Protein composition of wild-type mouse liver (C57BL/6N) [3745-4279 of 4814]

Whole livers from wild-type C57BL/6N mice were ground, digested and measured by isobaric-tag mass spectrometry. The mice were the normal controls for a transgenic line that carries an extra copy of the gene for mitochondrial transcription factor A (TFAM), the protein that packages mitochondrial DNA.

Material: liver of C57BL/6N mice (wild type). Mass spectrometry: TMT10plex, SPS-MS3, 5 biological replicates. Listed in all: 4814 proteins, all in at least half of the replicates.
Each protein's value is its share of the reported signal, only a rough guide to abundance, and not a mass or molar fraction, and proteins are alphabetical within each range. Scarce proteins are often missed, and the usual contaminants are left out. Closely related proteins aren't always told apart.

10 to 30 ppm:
• A430005L14Rik
• Abca1
• Aldh3a1
• Arhgap6
• Arl14ep
• Asb13
• Atg5
• Bloc1s3
• C8b
• Calcoco1
• Cdc26
• Cdr2l
• Cds2
• Chn2
• Cog5
• Cxcl12
• Ddx50
• Dnajc12
• Dock1
• F11r
• Gkap1
• Gpat4
• Gpatch8
• Hhex
• Hsf3
• Iigp1c
• Kiaa0753
• Lrrc3
• Lyrm2
• Lzts3
• Map2k7
• Mb21d2
• Mrm2
• Mrpl45
• Mtpap
• Necab1
• Nfia
• Nkrf
• Noc3l
• Pdpk1
• Pgghg
• Pnkd
• Ppm1k
• Ppp2ca
• Prkab2
• Pus10
• Pvalb
• Rasal2
• Rnf13
• Slc38a10
• Spout1
• Stub1
• Sumf1
• Tgoln1/Tgoln2
• Tm7sf2
• Ttc32
• Usf1
• Vps33a
• Zfand1

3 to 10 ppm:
• 1110065P20Rik
• 5730455P16Rik
• Aasdhppt
• Abcg8
• Abhd6
• Abl1
• Acot1
• Agpat2
• Aifm2
• Alkbh6
• Ankrd49
• Anks4b
• Ap3s1
• Apbb2
• Apc
• Appl2
• Arfip2
• Arhgap23
• Arhgap42
• Arl1
• Arrb2
• Asah2
• Atg2a
• Atp13a1
• Atp6ap1
• Atp6v0d1
• Atpsckmt
• Atxn1
• B3gat3
• Bax
• Bckdhb
• Bcl2l1
• Bcl9
• Bin3
• Bloc1s2
• Bmal1
• Borcs8
• Bpnt2
• Bysl
• C1rl
• C1s1
• C2cd2l
• C2cd6
• Ca8
• Cacul1
• Cadm1
• Card6
• Carm1
• Carnmt1
• Casp9
• Cbx8
• Ccdc85c
• Cdk2ap1/Cdk2ap2
• Chchd7
• Chkb
• Chm/Chml
• Ciao2b
• Cideb
• Cilp2
• Clock
• Clptm1
• Cmc2
• Cmc4
• Cmss1
• Cmtm6
• Cnksr3
• Cog3
• Cog4
• Coil
• Col2a1
• Commd8
• Cops7b
• Coq4
• Cox17
• Cpd
• Cpn1
• Cpsf4
• Crtc2
• Crybg1
• Crym
• Ctr9
• Cwf19l2
• Cybb
• Cyp3a44
• Cyp4b1
• Cyp4f13
• D3Ertd751e
• Dcun1d2
• Ddrgk1
• Degs1
• Derpc
• Dhcr24
• Dhrs13
• Dis3l
• Dixdc1
• Dmac2l
• Dnajc21
• Dnmbp
• Dop1b
• Dpp8
• Dpp9
• Dr1
• Dtd1
• Ebag9
• Edc3
• Edem2
• Efnb1
• Ehbp1
• Eif2b1
• Eif2s3y
• Elmo3
• Elp1
• Enoph1
• Epb41l1
• Epb41l4b
• Epdr1
• Epm2aip1
• Eral1
• Erbb3
• Erlin1
• Ero1b
• Esam
• Ess2
• Etnk2
• Etv6
• Evpl
• Exoc2
• Exoc6
• Exosc4
• F11
• F7
• Fam171a2
• Fam210b
• Fam234b
• Fbxo30
• Fbxo7
• Fcn1
• Fez2
• Fgd6
• Fhip1b
• Fkbpl
• Fnta
• Foxa2
• Foxo3
• Foxred1
• Fpgs
• Fuom
• Galnt2
• Gdpgp1
• Gemin5
• Glmp
• Gnai3
• Gnl3l
• Gon7
• Gorasp1
• Gpatch11
• Gpatch2
• Gpc4
• Gps2
• Gpx3
• Gpx7
• Gstm5
• Gtf3c5
• Gucy1a2
• Hacd2
• Hao2
• Hat1
• Hdac5
• Heatr5b
• Hemk2
• Hgfac
• Higd1a
• Hmgcr
• Hps5
• Hps6
• Ift20
• Igf1
• Igfals
• Igfbp5
• Ighv4-1
• Igkv12-44
• Igkv6-13
• Igkv6-15
• Il6st
• Ilrun
• Ilvbl
• Inhbc
• Inpp5b
• IntS13
• Ints5
• Ints7
• Irak4
• Irf2bpl
• Isoc2b
• Itfg1
• Itga3
• Itgb1bp1
• Jmjd6
• Jmy
• Katna1
• Kcmf1
• Kiaa0319l
• Kif21b
• Kifbp
• Klhdc7a
• Kmt2c
• Lamtor2
• Lancl2
• Loxl4
• Lsm1
• Lsm14b
• Lurap1l
• Lyrm7
• Maco1
• Man1a2
• Map3k2
• Map3k7
• Mapk9
• Mapkap1
• Marf1
• Mast3
• Mcam
• Med11
• Med21
• Med22
• Mettl13
• Mettl17
• Mettl5
• Mgat1
• Mgme1
• Micall1
• Micu1
• Mknk1
• Mlf2
• Mrpl35
• Mrpl52
• Mrps17
• Mrps2
• Mrps21
• Mrps24
• Mrps25
• Msto1
• Mtch1
• Mtmr1
• Mtmr12
• Mup8
• N4bp2l2
• Naa12
• Naa35
• Naaladl2
• Nadsyn1
• Nagk
• Nagpa
• Napsa
• Nars2
• Nbr1
• Nckap1
• Ndst1
• Neo1
• Nf2
• Nfxl1
• Ngrn
• Nkap
• Nme6
• Nrn1
• Nt5c2
• Nudcd1
• Numbl
• Nup107
• Nup205
• Oaf
• Otud3
• Pank2/Pank3
• Parg
• Parp12
• Paxbp1
• Pdcl
• Pdcl3
• Pde3b
• Pdrg1
• Pex11b
• Pex16
• Pex26
• Pgcka1
• Phax
• Phf11
• Phkb
• Phkg1
• Phrf1
• Pi4ka
• Plcl1
• Plxnb1
• Poglut3
• Pole3
• Polr2i
• Polr2j
• Ppdpf
• Ppp2r5e
• Ppp4r3b
• Ppp6r3
• Prcc
• Prkci
• Prkd3
• Psph
• Pstk
• Ptbp2
• Ptpn2
• Pum1
• Pusl1
• Pvr
• Q91WD4 (UPF0415 protein C7orf25 homolog)
• Q9CYS6 (Uncharacterized protein C2orf72 homolog)
• R3hdm2
• Rab13
• Rab3ip
• Rab8b
• Rabgef1
• Rabif
• Ralgapa2
• Ranbp9
• Rapgef4
• Rb1cc1
• Rbfox2
• Rbks
• Rbm12b2/Rbm12b1
• Reep3
• Retreg3
• Rictor
• Rin3
• Riok3
• Rnf123
• Rnf135
• Rnf141
• Rnf2
• Rnf31
• Rps6kb1
• Rps6kb2
• Rps6kc1
• Rptor
• Rragc/Rragd
• Rreb1
• Rsl24d1
• Rtf2
• Rwdd1
• Rwdd4
• Saa1
• Sc5d
• Scaf4
• Scnm1
• Sdhaf1
• Sdhaf4
• Sec11a
• Sec13
• Selenop
• Senp3
• Serpina3m
• Sft2d3
• Shb
• Shoc2
• Siae
• Sidt2
• Sigmar1
• Sik2
• Sil1
• Slc29a1
• Smad3
• Smarcad1
• Smcr8
• Smg9
• Smn1
• Smndc1
• Snrnp27
• Snrpf
• Snx17
• Spata13
• Spcs3
• Spty2d1
• Sqle
• Ss18
• St3gal1
• Steap3
• Stk25
• Stk38l
• Strip1
• Stx6
• Stxbp5
• Sumf2
• Supt4h1b/Supt4h1a
• Tapbpl
• Tatdn1
• Tbc1d10a
• Tdrp
• Tent4b
• Tex264
• Timm22
• Timm29
• Tm9sf1
• Tmcc3
• Tmco1
• Tmed5
• Tmem43
• Tmem9/Tmem9b
• Tmlhe
• Tmx4
• Tomm20
• Tomm5
• Tor1a
• Tor1b
• Tpcn1
• Tprg1l
• Tprkb
• Tpst1
• Tpst2
• Trappc4
• Trmt1l
• Trmt5
• Trmt6
• Tsc2
• Tsen34
• Uba3
• Uba52/Ubb/Ubc
• Ubap1
• Ube2a
• Ube2g1
• Ube2z
• Ube4a
• Ube4b
• Ubl7
• Ubn1
• Ubr2
• Ufsp2
• Ugt1a6
• Uimc1
• Uqcc4
• Utp18
• Vamp4
• Vhl
• Vnn1
• Vps16
• Vps26c
• Vps37a
• Vsig4
• Vti1a
• Wac
• Washc3
• Wbp4
• Wdr45b
• Wdr81
• Wdr89
• Whamm
• Wipf3
• Wipi2
• Wnk2
• Wwc1
• Wwox
• Wwp1
• Xaf1
• Xiap
• Xpc
• Xrcc4
• Yes1
• Yipf6
• Ypel5
• Zc3h7b
• Zdhhc5
• Zfand2b
• Zfpm1
• Zfyve16
• Zgpat
• Zmiz1
• Znf219
• Znf330
• Znf771
• Znf787
• Zng1
• Zscan26